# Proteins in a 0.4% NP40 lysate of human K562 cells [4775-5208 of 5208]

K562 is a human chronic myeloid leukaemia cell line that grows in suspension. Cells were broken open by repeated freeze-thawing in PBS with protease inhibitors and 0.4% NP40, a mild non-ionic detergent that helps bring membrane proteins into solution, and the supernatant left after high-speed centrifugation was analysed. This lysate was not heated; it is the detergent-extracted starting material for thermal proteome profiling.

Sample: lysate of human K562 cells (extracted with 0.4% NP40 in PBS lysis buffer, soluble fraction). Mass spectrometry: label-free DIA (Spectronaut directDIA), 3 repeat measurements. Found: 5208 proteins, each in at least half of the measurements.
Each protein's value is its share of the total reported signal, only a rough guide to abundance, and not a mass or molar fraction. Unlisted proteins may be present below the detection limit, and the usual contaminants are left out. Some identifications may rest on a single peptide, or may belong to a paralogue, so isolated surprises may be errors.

rank	gene	accession	share (ppm)	found_in
4775	INTS10	Q9NVR2	6.6	2/3
4776	PDRG1	Q9NUG6	6.6	3/3
4777	PEX13	Q92968	6.6	3/3
4778	CRBN	Q96SW2	6.6	2/3
4779	CCNDBP1	O95273	6.6	3/3
4780	URB1	O60287	6.6	3/3
4781	ZNF511	Q8NB15	6.6	3/3
4782	RELCH	Q9P260	6.6	3/3
4783	PIP4P1	Q86T03	6.6	3/3
4784	DHRS2	Q13268	6.6	3/3
4785	NUDT15	Q9NV35	6.6	3/3
4786	NOP14	P78316	6.6	2/3
4787	RNASEH1	O60930	6.5	2/3
4788	PON2	Q15165	6.5	2/3
4789	IFI16	Q16666	6.5	3/3
4790	CASP9	P55211	6.5	3/3
4791	GAB1	Q13480	6.5	2/3
4792	MMTAG2	Q9BU76	6.5	3/3
4793	STIM2	Q9P246	6.4	3/3
4794	SKIC3	Q6PGP7	6.4	2/3
4795	CCDC86	Q9H6F5	6.4	3/3
4796	EIF4G3	O43432	6.3	3/3
4797	IQSEC1	Q6DN90	6.3	3/3
4798	TJAP1	Q5JTD0	6.3	3/3
4799	TGOLN2	O43493	6.3	3/3
4800	RTF2	Q9BY42	6.3	2/3
4801	TRMT61B	Q9BVS5	6.3	3/3
4802	TMLHE	Q9NVH6	6.3	2/3
4803	STEEP1	Q9H5V9	6.3	3/3
4804	TCF25	Q9BQ70	6.3	3/3
4805	NHLRC3	Q5JS37	6.3	2/3
4806	ASAP1	Q9ULH1	6.2	3/3
4807	RBM19	Q9Y4C8	6.2	3/3
4808	SLC38A10	Q9HBR0	6.2	3/3
4809	CASP8	Q14790	6.2	2/3
4810	SNUPN	O95149	6.2	2/3
4811	SCAF1	Q9H7N4	6.2	2/3
4812	VPS41	P49754	6.2	2/3
4813	VKORC1L1	Q8N0U8	6.1	2/3
4814	PARD6B	Q9BYG5	6.1	3/3
4815	LRRC8A	Q8IWT6	6.1	2/3
4816	MKNK1	Q9BUB5	6.1	2/3
4817	URGCP	Q8TCY9	6.1	3/3
4818	THADA	Q6YHU6	6.1	3/3
4819	NEK3	P51956	6.1	3/3
4820	WDR73	Q6P4I2	6.1	3/3
4821	ARL5A	Q9Y689	6.1	2/3
4822	CEP131	Q9UPN4	6.1	3/3
4823	PAN2	Q504Q3	6.1	2/3
4824	Mgu	P10746	6	3/3
4825	RAD51	Q06609	6	3/3
4826	ROBO2	Q9HCK4	6	3/3
4827	ADAM9	Q13443	6	3/3
4828	MFF	Q9GZY8	6	3/3
4829	BMS1	Q14692	6	3/3
4830	SPPL2B	Q8TCT7	6	2/3
4831	POLR3H	Q9Y535	6	2/3
4832	RNF25	Q96BH1	6	3/3
4833	NKAP	Q8N5F7	5.9	2/3
4834	CENPK	Q9BS16	5.9	3/3
4835	PRMT6	Q96LA8	5.9	2/3
4836	APC	P25054	5.9	3/3
4837	TENT4B	Q8NDF8	5.9	2/3
4838	URB2	Q14146	5.9	3/3
4839	NRGN	Q92686	5.9	2/3
4840	EP400	Q96L91	5.9	3/3
4841	GRK6	P43250	5.9	2/3
4842	SPG7	Q9UQ90	5.8	2/3
4843	MAP7D1	Q3KQU3	5.8	3/3
4844	R3HDM1	Q15032	5.8	3/3
4845	TSPAN31	Q12999	5.8	3/3
4846	HAUS2	Q9NVX0	5.8	2/3
4847	MICU2	Q8IYU8	5.8	2/3
4848	STARD7	Q9NQZ5	5.8	2/3
4849	ABHD5	Q8WTS1	5.8	2/3
4850	MTG2	Q9H4K7	5.8	3/3
4851	HDHD2	Q9H0R4	5.7	3/3
4852	SLC38A9	Q8NBW4	5.7	3/3
4853	PPP1R12C	Q9BZL4	5.7	3/3
4854	TSPYL5	Q86VY4	5.7	3/3
4855	NOSTRIN	Q8IVI9	5.7	2/3
4856	ACAP2	Q15057	5.7	2/3
4857	MRTFA	Q969V6	5.7	3/3
4858	SLC5A3	P53794	5.7	2/3
4859	DAGLB	Q8NCG7	5.7	3/3
4860	XPA	P23025	5.7	3/3
4861	EZH2	Q15910	5.7	3/3
4862	ITGAV	P06756	5.7	2/3
4863	ARHGEF10	O15013	5.7	3/3
4864	DDX28	Q9NUL7	5.7	3/3
4865	DMXL1	Q9Y485	5.7	2/3
4866	BPNT2	Q9NX62	5.7	3/3
4867	CALCOCO1	Q9P1Z2	5.6	3/3
4868	H3-3A	P84243	5.6	2/3
4869	OTUD5	Q96G74	5.6	2/3
4870	TRAF5	O00463	5.6	2/3
4871	GSKIP	Q9P0R6	5.6	2/3
4872	TIMM17A	Q99595	5.6	3/3
4873	SPATS2	Q86XZ4	5.6	3/3
4874	ARFRP1	Q13795	5.5	2/3
4875	FBXO22	Q8NEZ5	5.5	2/3
4876	UTP3	Q9NQZ2	5.5	2/3
4877	PPP3CC	P48454	5.5	3/3
4878	TDRD1	Q9BXT4	5.5	2/3
4879	SMIM12	Q96EX1	5.5	2/3
4880	RASA1	P20936	5.5	3/3
4881	GPR18	Q14330	5.5	2/3
4882	XYLB	O75191	5.4	2/3
4883	NHP2	Q9NX24	5.4	2/3
4884	NPL	Q9BXD5	5.4	2/3
4885	UNC13B	O14795	5.4	3/3
4886	STING1	Q86WV6	5.4	2/3
4887	AFF4	Q9UHB7	5.4	2/3
4888	ARID1B	Q8NFD5	5.3	2/3
4889	MYADM	Q96S97	5.3	2/3
4890	SLC7A6	Q92536	5.3	2/3
4891	CLN5	O75503	5.3	2/3
4892	GALNT12	Q8IXK2	5.3	2/3
4893	AGFG2	O95081	5.3	3/3
4894	ITPRIP	Q8IWB1	5.3	2/3
4895	SHKBP1	Q8TBC3	5.3	2/3
4896	CYHR1	Q6ZMK1	5.3	3/3
4897	TBC1D17	Q9HA65	5.3	2/3
4898	RIOX2	Q8IUF8	5.3	2/3
4899	TRMT10A	Q8TBZ6	5.2	3/3
4900	ARL6	Q9H0F7	5.2	3/3
4901	TMEM9B	Q9NQ34	5.2	2/3
4902	ZC3H7A	Q8IWR0	5.2	3/3
4903	R3HCC1	Q9Y3T6	5.2	2/3
4904	SETD1B	Q9UPS6	5.2	3/3
4905	DHRS13	Q6UX07	5.2	2/3
4906	SGPL1	O95470	5.2	3/3
4907	KNL1	Q8NG31	5.1	3/3
4908	WDR37	Q9Y2I8	5.1	3/3
4909	LRCH3	Q96II8	5.1	2/3
4910	RICTOR	Q6R327	5.1	2/3
4911	C9orf40	Q8IXQ3	5.1	3/3
4912	LONP2	Q86WA8	5.1	3/3
4913	SP3	Q02447	5	3/3
4914	CCDC117	Q8IWD4	5	2/3
4915	LYL1	P12980	5	2/3
4916	BCL2L2	Q92843	5	2/3
4917	FAM234B	A2RU67	5	3/3
4918	IQGAP3	Q86VI3	5	2/3
4919	BOLA3	Q53S33	5	3/3
4920	FBXO30	Q8TB52	5	3/3
4921	MTSS2	Q765P7	5	3/3
4922	ZNF316	A6NFI3	5	3/3
4923	CFAP410	O43822	5	3/3
4924	FYCO1	Q9BQS8	5	2/3
4925	SLC25A15	Q9Y619	5	2/3
4926	BSN	Q9UPA5	5	2/3
4927	INPP5K	Q9BT40	5	2/3
4928	CENPU	Q71F23	4.9	3/3
4929	CEP97	Q8IW35	4.9	2/3
4930	PRMT9	Q6P2P2	4.9	2/3
4931	FAM83D	Q9H4H8	4.9	2/3
4932	ZNF830	Q96NB3	4.9	3/3
4933	SUPT20H	Q8NEM7	4.9	2/3
4934	NBEAL2	Q6ZNJ1	4.9	3/3
4935	DDA1	Q9BW61	4.9	2/3
4936	C22orf39	Q6P5X5	4.9	2/3
4937	LEMD3	Q9Y2U8	4.8	3/3
4938	BNIP3L	O60238	4.8	2/3
4939	C2CD2L	O14523	4.8	2/3
4940	SDE2	Q6IQ49	4.8	2/3
4941	COA1	Q9GZY4	4.8	3/3
4942	RPRD1A	Q96P16	4.8	2/3
4943	PLA2G12A	Q9BZM1	4.8	3/3
4944	RRP36	Q96EU6	4.8	3/3
4945	MACO1	Q8N5G2	4.7	2/3
4946	SLC4A7	Q9Y6M7	4.7	3/3
4947	WHR1	P49842	4.7	3/3
4948	STX2	P32856	4.7	3/3
4949	HYDIN	Q4G0P3	4.7	2/3
4950	UBXN2A	P68543	4.7	2/3
4951	SPTBN2	O15020	4.7	3/3
4952	WWOX	Q9NZC7	4.7	2/3
4953	RNF170	Q96K19	4.7	2/3
4954	SMAD4	Q13485	4.7	2/3
4955	CES2	O00748	4.7	3/3
4956	TAF12	Q16514	4.7	2/3
4957	ELP6	Q0PNE2	4.7	2/3
4958	BCAM	P50895	4.7	2/3
4959	CHD1L	Q86WJ1	4.7	3/3
4960	PPP1R18	Q6NYC8	4.6	2/3
4961	DIS3L	Q8TF46	4.6	3/3
4962	KIF13B	Q9NQT8	4.6	2/3
4963	ERBIN	Q96RT1	4.6	3/3
4964	TDRD7	Q8NHU6	4.5	2/3
4965	MAD2L1BP	Q15013	4.5	2/3
4966	HECTD1	Q9ULT8	4.5	2/3
4967	ZBTB7A	O95365	4.5	2/3
4968	EIF4ENIF1	Q9NRA8	4.5	2/3
4969	SETMAR	Q53H47	4.5	2/3
4970	ITPRID2	P28290	4.5	3/3
4971	CLEC2B	Q92478	4.4	2/3
4972	CSRP1	P21291	4.4	3/3
4973	ACTR5	Q9H9F9	4.4	2/3
4974	KATNA1	O75449	4.4	2/3
4975	PIBF1	Q8WXW3	4.4	3/3
4976	PHF23	Q9BUL5	4.4	3/3
4977	NDUFS6	O75380	4.4	2/3
4978	PLD1	Q13393	4.4	2/3
4979	KIF3B	O15066	4.4	3/3
4980	CDK13	Q14004	4.4	3/3
4981	KIF3A	Q9Y496	4.4	3/3
4982	DHX40	Q8IX18	4.3	2/3
4983	AGAP1	Q9UPQ3	4.3	2/3
4984	OCRL	Q01968	4.3	3/3
4985	ZC3H13	Q5T200	4.3	3/3
4986	RPP25	Q9BUL9	4.3	2/3
4987	ATG4C	Q96DT6	4.3	3/3
4988	ATRN	O75882	4.3	2/3
4989	MUC1	P15941	4.3	2/3
4990	SERPINF1	P36955	4.2	2/3
4991	ERCC5	P28715	4.2	3/3
4992	CDK5RAP2	Q96SN8	4.2	3/3
4993	SERF2	P84101	4.2	2/3
4994	UBE3D	Q7Z6J8	4.2	2/3
4995	ABRAXAS1	Q6UWZ7	4.2	3/3
4996	PBXIP1	Q96AQ6	4.2	2/3
4997	MOCS3	O95396	4.2	2/3
4998	SPEN	Q96T58	4.2	2/3
4999	SCYL3	Q8IZE3	4.2	3/3
5000	FLCN	Q8NFG4	4.2	2/3
5001	FIRRM	Q9NSG2	4.2	3/3
5002	FNBP1L	Q5T0N5	4.2	2/3
5003	ESF1	Q9H501	4.2	2/3
5004	GULP1	Q9UBP9	4.2	3/3
5005	RPAP2	Q8IXW5	4.1	3/3
5006	ATG16L1	Q676U5	4.1	2/3
5007	AP4S1	Q9Y587	4.1	2/3
5008	CNTRL	Q7Z7A1	4.1	3/3
5009	TUBGCP5	Q96RT8	4.1	3/3
5010	UIMC1	Q96RL1	4.1	3/3
5011	KANSL3	Q9P2N6	4.1	2/3
5012	GET1	O00258	4.1	2/3
5013	PLXNA1	Q9UIW2	4	3/3
5014	SCAMP4	Q969E2	4	2/3
5015	NXN	Q6DKJ4	4	3/3
5016	GDE1	Q9NZC3	4	2/3
5017	DFFB	O76075	4	3/3
5018	BACH1	O14867	4	2/3
5019	NEU3	Q9UQ49	4	2/3
5020	ABCA3	Q99758	4	3/3
5021	SLC35E1	Q96K37	3.9	3/3
5022	TMEM63B	Q5T3F8	3.9	3/3
5023	PDCL	Q13371	3.9	3/3
5024	AP5Z1	O43299	3.9	2/3
5025	MICALL1	Q8N3F8	3.9	2/3
5026	ALAS1	P13196	3.9	2/3
5027	MFN1	Q8IWA4	3.8	2/3
5028	PTPN18	Q99952	3.8	3/3
5029	PRKAB2	O43741	3.8	2/3
5030	HAUS8	Q9BT25	3.8	3/3
5031	ARK2N	Q96B23	3.8	3/3
5032	TBC1D20	Q96BZ9	3.8	3/3
5033	ZNHIT6	Q9NWK9	3.8	2/3
5034	MADD	Q8WXG6	3.8	3/3
5035	DVL2	O14641	3.8	3/3
5036	TAX1BP1	Q86VP1	3.8	2/3
5037	MICU1	Q9BPX6	3.7	3/3
5038	NAA16	Q6N069	3.7	2/3
5039	GPR108	Q9NPR9	3.7	3/3
5040	KMT2B	Q9UMN6	3.7	3/3
5041	AATF	Q9NY61	3.7	3/3
5042	UGT8	Q16880	3.7	2/3
5043	BORCS5	Q969J3	3.7	2/3
5044	PPFIBP1	Q86W92	3.7	2/3
5045	ARV1	Q9H2C2	3.7	3/3
5046	KANSL2	Q9H9L4	3.7	3/3
5047	NCBP3	Q53F19	3.7	2/3
5048	ICAM5	Q9UMF0	3.7	3/3
5049	TBC1D14	Q9P2M4	3.6	2/3
5050	NFX1	Q12986	3.6	3/3
5051	MAZ	P56270	3.6	3/3
5052	MPHOSPH10	O00566	3.5	3/3
5053	MRPL33	O75394	3.5	2/3
5054	DOCK9	Q9BZ29	3.5	2/3
5055	GNPTAB	Q3T906	3.5	2/3
5056	TRIM59	Q8IWR1	3.5	3/3
5057	TRIM58	Q8NG06	3.5	2/3
5058	RECQL4	O94761	3.5	2/3
5059	IFRD1	O00458	3.4	3/3
5060	ZNF878	C9JN71	3.4	3/3
5061	SS18L1	O75177	3.4	3/3
5062	ALKBH7	Q9BT30	3.4	2/3
5063	FAAP100	Q0VG06	3.4	2/3
5064	CHML	P26374	3.4	2/3
5065	MCUB	Q9NWR8	3.4	2/3
5066	INTS15	Q96N11	3.4	2/3
5067	PEX26	Q7Z412	3.4	2/3
5068	PRKRIP1	Q9H875	3.4	2/3
5069	RNF185	Q96GF1	3.3	2/3
5070	PNPLA4	P41247	3.3	2/3
5071	AFTPH	Q6ULP2	3.3	2/3
5072	GXYLT1	Q4G148	3.3	2/3
5073	WIZ	O95785	3.3	2/3
5074	UTP20	O75691	3.3	3/3
5075	ITFG2	Q969R8	3.3	2/3
5076	CLASRP	Q8N2M8	3.3	2/3
5077	HOMER3	Q9NSC5	3.3	2/3
5078	HEATR5A	Q86XA9	3.3	2/3
5079	CPNE8/CPNE9/CPNE5	Q86YQ8	3.2	2/3
5080	CDC42BPG	Q6DT37	3.2	2/3
5081	SLC38A2	Q96QD8	3.2	3/3
5082	PSEN2	P49810	3.2	2/3
5083	DGKQ	P52824	3.2	3/3
5084	TK2	O00142	3.1	2/3
5085	ARNT	P27540	3.1	2/3
5086	ZFPM2	Q8WW38	3.1	2/3
5087	LCMT2	O60294	3.1	2/3
5088	TEPSIN	Q96N21	3.1	3/3
5089	DNAJB12	Q9NXW2	3.1	3/3
5090	FYTTD1	Q96QD9	3.1	3/3
5091	MTMR1	Q13613	3	2/3
5092	C18orf21	Q32NC0	3	3/3
5093	GCC1	Q96CN9	3	2/3
5094	C6orf89	Q6UWU4	3	3/3
5095	NDUFAF6	Q330K2	3	2/3
5096	SUDS3	Q9H7L9	3	2/3
5097	ERICH1	Q86X53	2.9	2/3
5098	MLX	Q9UH92	2.9	3/3
5099	METTL15	A6NJ78	2.8	3/3
5100	NSD2	O96028	2.8	3/3
5101	ASB3	Q9Y575	2.7	2/3
5102	DNAAF2	Q9NVR5	2.7	3/3
5103	ALKBH5	Q6P6C2	2.7	2/3
5104	ABCC10	Q5T3U5	2.7	2/3
5105	INIP	Q9NRY2	2.7	3/3
5106	WNK2	Q9Y3S1	2.7	2/3
5107	RASSF5	Q8WWW0	2.6	2/3
5108	CDC42BPB	Q9Y5S2	2.6	2/3
5109	CEP55	Q53EZ4	2.6	3/3
5110	CMTM3	Q96MX0	2.6	3/3
5111	ZMAT2	Q96NC0	2.6	3/3
5112	SPTY2D1	Q68D10	2.5	3/3
5113	UTP18	Q9Y5J1	2.5	3/3
5114	EDARADD	Q8WWZ3	2.5	2/3
5115	ERCC1	P07992	2.5	3/3
5116	FAM210B	Q96KR6	2.5	2/3
5117	FAM241A	Q8N8J7	2.5	2/3
5118	FNDC3A	Q9Y2H6	2.5	2/3
5119	FCHSD1	Q86WN1	2.5	2/3
5120	ARVCF	O00192	2.5	3/3
5121	CEP250	Q9BV73	2.5	3/3
5122	PIK3C2A	O00443	2.4	3/3
5123	SFR1	Q86XK3	2.4	2/3
5124	GBA2	Q9HCG7	2.4	2/3
5125	SLC39A10	Q9ULF5	2.4	2/3
5126	UMAD1	C9J7I0	2.4	2/3
5127	DGCR8	Q8WYQ5	2.4	3/3
5128	PPM1E	Q8WY54	2.4	2/3
5129	AKAP17A	Q02040	2.3	2/3
5130	TP53BP2	Q13625	2.3	2/3
5131	FBXL8	Q96CD0	2.3	2/3
5132	CHURC1	Q8WUH1	2.2	2/3
5133	USP13	Q92995	2.2	2/3
5134	OSGEPL1	Q9H4B0	2.2	3/3
5135	EVL	Q9UI08	2.2	3/3
5136	BCL2L11	O43521	2.2	3/3
5137	ING1	Q9UK53	2.2	3/3
5138	CDCP1	Q9H5V8	2.2	2/3
5139	SNX18	Q96RF0	2.2	2/3
5140	AMBRA1	Q9C0C7	2.1	2/3
5141	KDM4B	O94953	2.1	2/3
5142	ANKRD52	Q8NB46	2.1	2/3
5143	TTC28	Q96AY4	2.1	2/3
5144	ST3GAL2	Q16842	2.1	3/3
5145	NEDD1	Q8NHV4	2.1	3/3
5146	NAA40	Q86UY6	2	2/3
5147	SMPD2	O60906	2	2/3
5148	PROSER2	Q86WR7	2	2/3
5149	AVEN	Q9NQS1	2	3/3
5150	TOPBP1	Q92547	2	2/3
5151	KMT2A	Q03164	2	3/3
5152	TNFRSF10A	O00220	2	2/3
5153	PKP4/CTNND2	Q99569	2	2/3
5154	CDC7	O00311	1.9	2/3
5155	TMEM94	Q12767	1.9	2/3
5156	ACTR8	Q9H981	1.9	2/3
5157	YY2/YY1	O15391	1.9	2/3
5158	GALNT6	Q8NCL4	1.9	2/3
5159	RNF115	Q9Y4L5	1.9	3/3
5160	RC3H1	Q5TC82	1.9	3/3
5161	PAPOLG	Q9BWT3	1.9	2/3
5162	SLC35A1	P78382	1.8	3/3
5163	PRKAR1B	P31321	1.8	3/3
5164	PACSIN1	Q9BY11	1.8	2/3
5165	SLC29A2	Q14542	1.8	2/3
5166	NES	P48681	1.8	2/3
5167	ISCA1	Q9BUE6	1.8	2/3
5168	TRIM41	Q8WV44	1.8	2/3
5169	COL15A1	P39059	1.7	2/3
5170	CDCA3	Q99618	1.7	2/3
5171	SAGE1	Q9NXZ1	1.7	2/3
5172	TUT1	Q9H6E5	1.6	3/3
5173	SERINC1	Q9NRX5	1.6	2/3
5174	TBC1D4	O60343	1.6	2/3
5175	HLA-E	P13747	1.5	3/3
5176	AURKB	Q96GD4	1.5	2/3
5177	PDE4DIP	Q5VU43	1.5	2/3
5178	KDM6A	O15550	1.5	2/3
5179	GLE1	Q53GS7	1.4	3/3
5180	RAD51D	O75771	1.4	2/3
5181	PABIR2	Q7Z309	1.3	2/3
5182	TRIM38	O00635	1.3	2/3
5183	ZBTB34	Q8NCN2	1.3	3/3
5184	NPTN	Q9Y639	1.3	2/3
5185	PRKCQ	Q04759	1.3	2/3
5186	SKOR1	P84550	1.2	2/3
5187	SLC39A9	Q9NUM3	1.2	2/3
5188	JMY	Q8N9B5	1.2	2/3
5189	YAF2	Q8IY57	1.1	2/3
5190	THAP12	O43422	1.1	3/3
5191	PVR	P15151	1.1	3/3
5192	BLTP3B	A0JNW5	1.1	2/3
5193	SIN3B	O75182	1.1	2/3
5194	DVL1/DVL1P1	O14640	1.1	3/3
5195	SPECC1L	Q69YQ0	1	2/3
5196	POM121B/POM121C/POM121	A6NF01	0.94	2/3
5197	LARP1B	Q659C4	0.91	2/3
5198	OBI1	Q5W0B1	0.88	2/3
5199	CHMP4C	Q96CF2	0.84	2/3
5200	CLSPN	Q9HAW4	0.79	3/3
5201	RNF14	Q9UBS8	0.71	2/3
5202	DENND4A	Q7Z401	0.7	2/3
5203	GON4L	Q3T8J9	0.56	2/3
5204	NOL12	Q9UGY1	0.52	3/3
5205	FBRS	Q9HAH7	0.5	2/3
5206	NCOA4	Q13772	0.38	2/3
5207	MLLT10	P55197	0.25	3/3
5208	RBFA	Q8N0V3	0.14	3/3